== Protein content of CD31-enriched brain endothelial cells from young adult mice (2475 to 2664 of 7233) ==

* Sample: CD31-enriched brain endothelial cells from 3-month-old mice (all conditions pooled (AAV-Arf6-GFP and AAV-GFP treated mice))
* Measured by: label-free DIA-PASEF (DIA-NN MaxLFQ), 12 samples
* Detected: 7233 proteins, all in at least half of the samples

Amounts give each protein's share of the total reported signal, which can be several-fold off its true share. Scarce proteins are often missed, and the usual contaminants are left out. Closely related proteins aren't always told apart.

2475. Clathrin coat assembly protein AP180 (Snap91) — 56 ppm
2476. Sister chromatid cohesion protein PDS5 homolog A (Pds5a) — 56 ppm
2477. Caspase-6 (Casp6) — 56 ppm
2478. Geranylgeranyl transferase type-1 subunit beta (Pggt1b) — 56 ppm
2479. Amidophosphoribosyltransferase (Ppat) — 56 ppm
2480. Probable E3 ubiquitin-protein ligase IRF2BPL (Irf2bpl) — 56 ppm
2481. Serine/threonine-protein kinase mTOR (Mtor) — 56 ppm
2482. Sterol O-acyltransferase 1 (Soat1) — 56 ppm
2483. Melanoma-associated antigen D1 (Maged1) — 56 ppm
2484. MICOS complex subunit Mic10 (Micos10) — 56 ppm
2485. AarF domain-containing protein kinase 1 (Adck1) — 56 ppm
2486. ATP-dependent zinc metalloprotease YME1L1 (Yme1l1) — 56 ppm
2487. Serine/arginine-rich splicing factor 2 (Srsf2) — 56 ppm
2488. Transmembrane protein 214 (Tmem214) — 55 ppm
2489. Uncharacterized protein FLJ45252 homolog (Q6PIU9) — 55 ppm
2490. TBC1 domain family member 17 (Tbc1d17) — 55 ppm
2491. Protein PML (Pml) — 55 ppm
2492. COMM domain-containing protein 10 (Commd10) — 55 ppm
2493. Vesicle transport protein USE1 (Use1) — 55 ppm
2494. Argininosuccinate synthase (Ass1) — 55 ppm
2495. FUN14 domain-containing protein 2 (Fundc2) — 55 ppm
2496. Serine/threonine-protein phosphatase 2A 56 kDa regulatory subunit (Ppp2r5d) — 55 ppm
2497. BCL2/adenovirus E1B 19 kDa protein-interacting protein 2 (Bnip2) — 55 ppm
2498. Synaptic vesicle glycoprotein 2B (Sv2b) — 55 ppm
2499. Histone acetyltransferase p300 (Ep300/Crebbp) — 55 ppm
2500. Septin-6 (Septin6) — 55 ppm
2501. Eukaryotic translation initiation factor 6 (Eif6) — 55 ppm
2502. Protein unc-45 homolog A (Unc45a) — 55 ppm
2503. Diacylglycerol kinase epsilon (Dgke) — 55 ppm
2504. Dolichol-phosphate mannosyltransferase subunit 3 (Dpm3) — 55 ppm
2505. Pre-mRNA 3'-end-processing factor FIP1 (Fip1l1) — 55 ppm
2506. Polypyrimidine tract-binding protein 3 (Ptbp3) — 55 ppm
2507. Exosome complex exonuclease RRP44 (Dis3) — 55 ppm
2508. Nuclear pore complex protein Nup153 (Nup153) — 55 ppm
2509. Junctional adhesion molecule A (F11r) — 55 ppm
2510. 3-ketodihydrosphingosine reductase (Kdsr) — 55 ppm
2511. Leiomodin-1 (Lmod1) — 55 ppm
2512. Desmoplakin (Dsp) — 55 ppm
2513. Oligoribonuclease, mitochondrial (Rexo2) — 54 ppm
2514. Uridine diphosphate glucose pyrophosphatase NUDT14 (Nudt14) — 54 ppm
2515. Protein CDV3 (Cdv3) — 54 ppm
2516. Protein Hook homolog 3 (Hook3) — 54 ppm
2517. Beta-mannosidase (Manba) — 54 ppm
2518. Galectin-9 (Lgals9) — 54 ppm
2519. FXYD domain-containing ion transport regulator 6 (Fxyd6) — 54 ppm
2520. Large ribosomal subunit protein mL45 (Mrpl45) — 54 ppm
2521. Merlin (Nf2) — 54 ppm
2522. Type 1 phosphatidylinositol 4,5-bisphosphate 4-phosphatase (Pip4p1) — 54 ppm
2523. Tetratricopeptide repeat protein 7B (Ttc7b) — 54 ppm
2524. Proline-rich AKT1 substrate 1 (Akt1s1) — 54 ppm
2525. Adhesion G protein-coupled receptor F5 (Adgrf5) — 54 ppm
2526. Small ribosomal subunit protein mS23 (Mrps23) — 54 ppm
2527. SWISS-PROT:P07224 — 54 ppm
2528. Apoptotic chromatin condensation inducer in the nucleus (Acin1) — 54 ppm
2529. Acyl-Coenzyme A dehydrogenase family, member 12 (Acad12) — 54 ppm
2530. NIF3-like protein 1 (Nif3l1) — 54 ppm
2531. Arginase-1 (Arg1) — 54 ppm
2532. Trifunctional purine biosynthetic protein adenosine-3 (Gart) — 54 ppm
2533. SAFB-like transcription modulator (Sltm) — 54 ppm
2534. Transmembrane protein 201 (Tmem201) — 54 ppm
2535. CCA tRNA nucleotidyltransferase 1, mitochondrial (Trnt1) — 54 ppm
2536. Leucine carboxyl methyltransferase 1 (Lcmt1) — 54 ppm
2537. Mitochondrial coenzyme A transporter SLC25A42 (Slc25a42) — 54 ppm
2538. Ceruloplasmin (Cp) — 54 ppm
2539. Nuclear pore complex protein Nup160 (Nup160) — 54 ppm
2540. PDZ and LIM domain protein 1 (Pdlim1) — 53 ppm
2541. Solute carrier family 13 (sodium/sulfate symporters), member 4 (Slc13a4) — 53 ppm
2542. Tripeptidyl-peptidase 2 (Tpp2) — 53 ppm
2543. Rhomboid domain-containing protein 2 (Rhbdd2) — 53 ppm
2544. Eukaryotic translation initiation factor 3 subunit H (Eif3h) — 53 ppm
2545. Multivesicular body subunit 12A (Mvb12a) — 53 ppm
2546. Tetratricopeptide repeat protein 1 (Ttc1) — 53 ppm
2547. Atlastin-1 (Atl1) — 53 ppm
2548. Protein DDI1 homolog 2 (Ddi2) — 53 ppm
2549. Tetraspanin-9 (Tspan9) — 53 ppm
2550. Guanine nucleotide exchange factor DBS (Mcf2l) — 53 ppm
2551. Ciliary rootlet coiled-coil protein 2 (Crocc2) — 53 ppm
2552. ADP-ribosylation factor-like protein 6 (Arl6) — 53 ppm
2553. Tubulin-folding cofactor B (Tbcb) — 53 ppm
2554. WD repeat-containing protein 48 (Wdr48) — 53 ppm
2555. Vacuolar protein sorting-associated protein 51 homolog (Vps51) — 53 ppm
2556. Uncharacterized protein C1orf198 homolog (Q8C3W1) — 53 ppm
2557. Serine/threonine-protein kinase N1 (Pkn1) — 53 ppm
2558. Chromatin-remodeling ATPase INO80 (Ino80) — 53 ppm
2559. Echinoderm microtubule-associated protein-like 1 (Eml1) — 53 ppm
2560. Sodium-dependent lysophosphatidylcholine symporter 1 (Mfsd2a) — 53 ppm
2561. NHL repeat-containing protein 2 (Nhlrc2) — 53 ppm
2562. Serine/arginine-rich splicing factor 5 (Srsf5) — 53 ppm
2563. Rho family-interacting cell polarization regulator 1 (Ripor1) — 53 ppm
2564. Arginyl-tRNA--protein transferase 1 (Ate1) — 53 ppm
2565. KN motif and ankyrin repeat domain-containing protein 2 (Kank2) — 53 ppm
2566. Ras-related protein Ral-A (Rala) — 53 ppm
2567. Mitochondrial fission regulator 1-like (Mtfr1l) — 53 ppm
2568. Exosome complex component RRP41 (Exosc4) — 52 ppm
2569. Potassium voltage-gated channel subfamily E member 2 (Kcne2) — 52 ppm
2570. Galectin-related protein (Lgalsl) — 52 ppm
2571. Phosphatidylinositol 4-kinase alpha (Pi4ka) — 52 ppm
2572. Regulatory-associated protein of mTOR (Rptor) — 52 ppm
2573. Coronin-1A (Coro1a) — 52 ppm
2574. Glutathione S-transferase LANCL1 (Lancl1) — 52 ppm
2575. Ankycorbin (Rai14) — 52 ppm
2576. COX assembly mitochondrial protein 2 homolog (Cmc2) — 52 ppm
2577. Nucleoporin NUP188 (Nup188) — 52 ppm
2578. Insulin-like growth factor 1 receptor (Igf1r) — 52 ppm
2579. Endophilin-B1 (Sh3glb1) — 52 ppm
2580. Copine-2 (Cpne2) — 52 ppm
2581. Brefeldin A-inhibited guanine nucleotide-exchange protein 2 (Arfgef2) — 52 ppm
2582. ADP-sugar pyrophosphatase (Nudt5) — 52 ppm
2583. Multidrug resistance-associated protein 1 (Abcc1) — 52 ppm
2584. Pre-mRNA-splicing factor 38B (Prpf38b) — 52 ppm
2585. Large ribosomal subunit protein mL39 (Mrpl39) — 52 ppm
2586. Inner nuclear membrane protein Man1 (Lemd3) — 52 ppm
2587. Transmembrane protein with metallophosphoesterase domain (Tmppe) — 52 ppm
2588. Cilia- and flagella-associated protein 418 (Cfap418) — 52 ppm
2589. THO complex subunit 1 (Thoc1) — 52 ppm
2590. Serine/arginine-rich splicing factor 10 (Srsf10) — 52 ppm
2591. Cerebellin-1 (Cbln1) — 52 ppm
2592. Sphingosine-1-phosphate lyase 1 (Sgpl1) — 52 ppm
2593. Embigin (Emb) — 52 ppm
2594. Collagen alpha-1(IV) chain (Col4a1) — 52 ppm
2595. Protein MIX23 (Mix23) — 52 ppm
2596. Proteasome assembly chaperone 1 (Psmg1) — 51 ppm
2597. Sodium-dependent neutral amino acid transporter SLC6A17 (Slc6a17) — 51 ppm
2598. Importin-9 (Ipo9) — 51 ppm
2599. Ras-related C3 botulinum toxin substrate 2 (Rac2) — 51 ppm
2600. DmX-like protein 2 (Dmxl2) — 51 ppm
2601. PDZ domain-containing protein 8 (Pdzd8) — 51 ppm
2602. Beta-glucuronidase (Gusb) — 51 ppm
2603. Melanoma inhibitory activity protein 2 (Mia2) — 51 ppm
2604. Arsenite methyltransferase (As3mt) — 51 ppm
2605. Glutathione hydrolase 5 proenzyme (Ggt5) — 51 ppm
2606. DnaJ heat shock protein family (Hsp40) member C13 (Dnajc13) — 51 ppm
2607. Hyccin (Hycc1) — 51 ppm
2608. Microtubule-associated protein tau (Mapt) — 51 ppm
2609. Elongation factor Ts, mitochondrial (Tsfm) — 51 ppm
2610. Acetyl-CoA acetyltransferase, cytosolic (Acat2) — 51 ppm
2611. Ectonucleotide pyrophosphatase/phosphodiesterase family member 5 (Enpp5) — 51 ppm
2612. Syntenin-1 (Sdcbp) — 51 ppm
2613. Inositol polyphosphate 5-phosphatase K (Inpp5k) — 51 ppm
2614. Vacuolar protein sorting-associated protein 26C (Vps26c) — 51 ppm
2615. Cullin-4A (Cul4a) — 51 ppm
2616. UBX domain-containing protein 6 (Ubxn6) — 51 ppm
2617. Stimulator of interferon genes protein (Sting1) — 51 ppm
2618. Microtubule-associated protein 1A (Map1a) — 51 ppm
2619. Solute carrier family 12 member 7 (Slc12a7) — 51 ppm
2620. RNA-binding protein Nova-2 (Nova2) — 51 ppm
2621. Plasma alpha-L-fucosidase (Fuca2) — 51 ppm
2622. Phytanoyl-CoA hydroxylase-interacting protein (Phyhip) — 51 ppm
2623. Prostamide/prostaglandin F synthase (Prxl2b) — 51 ppm
2624. ATP-binding cassette sub-family F member 1 (Abcf1) — 51 ppm
2625. Superkiller complex protein 8 (Skic8) — 51 ppm
2626. Plakophilin-4 (Pkp4) — 51 ppm
2627. Carboxypeptidase E (Cpe) — 51 ppm
2628. Ubiquitin-like-conjugating enzyme ATG3 (Atg3) — 51 ppm
2629. Rho GTPase-activating protein 31 (Arhgap31) — 50 ppm
2630. Mitochondrial pyruvate carrier 1 (Mpc1) — 50 ppm
2631. C-Jun-amino-terminal kinase-interacting protein 4 (Spag9) — 50 ppm
2632. Nuclear autoantigen Sp-100 (Sp100) — 50 ppm
2633. UDP-N-acetylglucosamine--peptide N-acetylglucosaminyltransferase 110 kDa subunit (Ogt) — 50 ppm
2634. Transport and Golgi organization protein 1 homolog (Mia3) — 50 ppm
2635. Procathepsin L (Ctsl) — 50 ppm
2636. Rho-associated protein kinase 2 (Rock2) — 50 ppm
2637. Phosphatidylinositol 4-kinase type 2-alpha (Pi4k2a) — 50 ppm
2638. Acetyl-coenzyme A transporter 1 (Slc33a1) — 50 ppm
2639. Nucleoporin Nup43 (Nup43) — 50 ppm
2640. Complexin-2 (Cplx2) — 50 ppm
2641. FRY-like transcription coactivator (Fryl) — 50 ppm
2642. Monoglyceride lipase (Mgll) — 50 ppm
2643. Long-chain fatty acid transport protein 4 (Slc27a4) — 50 ppm
2644. Alpha-synuclein (Snca) — 50 ppm
2645. Dual specificity mitogen-activated protein kinase kinase 6 (Map2k6) — 50 ppm
2646. Microtubule-associated protein 6 (Map6) — 50 ppm
2647. Toll-like receptor 3 (Tlr3) — 50 ppm
2648. SUN domain-containing protein 2 (Sun2) — 50 ppm
2649. NHS-like protein 2 (Nhsl2) — 50 ppm
2650. Elongator complex protein 3 (Elp3) — 50 ppm
2651. NADH dehydrogenase [ubiquinone] 1 alpha subcomplex assembly factor 3 (Ndufaf3) — 50 ppm
2652. UDP-glucose 6-dehydrogenase (Ugdh) — 50 ppm
2653. Polypeptide N-acetylgalactosaminyltransferase 2 (Galnt2) — 50 ppm
2654. STEAP1 protein (Steap1) — 50 ppm
2655. SEC14-like protein 2 (Sec14l2) — 50 ppm
2656. WASH complex subunit 5 (Washc5) — 50 ppm
2657. Acyl-CoA (8-3)-desaturase (Fads1) — 50 ppm
2658. Cyclin-Y (Ccny) — 50 ppm
2659. GTPase IMAP family member 4 (Gimap4) — 50 ppm
2660. Very-long-chain (3R)-3-hydroxyacyl-CoA dehydratase 2 (Hacd2) — 50 ppm
2661. Lysine-specific demethylase PHF2 (Phf2) — 49 ppm
2662. ATP-dependent RNA helicase SUPV3L1, mitochondrial (Supv3l1) — 49 ppm
2663. Acyl-protein thioesterase 2 (Lypla2) — 49 ppm
2664. Aminoacylase-1 (Acy1) — 49 ppm